Title: rpsC (Small ribosomal subunit protein uS3) in Vibrio cholerae [Q9KNZ0]

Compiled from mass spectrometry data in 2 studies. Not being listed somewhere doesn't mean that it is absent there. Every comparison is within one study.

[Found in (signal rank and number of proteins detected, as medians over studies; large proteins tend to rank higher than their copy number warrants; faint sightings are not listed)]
cultured cells  rank 16 of 2200 (1 study)

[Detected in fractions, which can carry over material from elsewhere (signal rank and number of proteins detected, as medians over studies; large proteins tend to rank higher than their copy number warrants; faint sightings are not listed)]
cultured cells, membranes  rank 88 of 1700 (1 study)

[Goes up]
luxO and hapR double knockout vs luxO knockout, in Vibrio cholerae cells: 1.6x (n=4)

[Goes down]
rpoN knockout vs wild type, in Vibrio cholerae cells: 1.5x (n=4)
luxO knockout vs wild type, in Vibrio cholerae cells: 1.6x (n=4)